# Drosophila melanogaster DNAlig1 – DNA ligase 1

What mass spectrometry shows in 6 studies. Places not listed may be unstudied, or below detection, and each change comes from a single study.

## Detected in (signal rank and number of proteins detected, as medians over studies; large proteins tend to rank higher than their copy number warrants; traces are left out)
  preblastoderm embryo extract: #350 of 2500 (1 study)
  embryo: #590 of 1600 (1 study)
  S2R+ cells: #1500 of 4200 (1 study)
  larva: #2000 of 5000 (1 study)
  prepupa: #2500 of 6900 (1 study)
  whole body: #1800 of 3100 (1 study)

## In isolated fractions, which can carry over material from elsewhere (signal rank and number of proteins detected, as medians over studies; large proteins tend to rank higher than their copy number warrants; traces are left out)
  S2 cells, lipid droplets: #1200 of 4100 (1 study)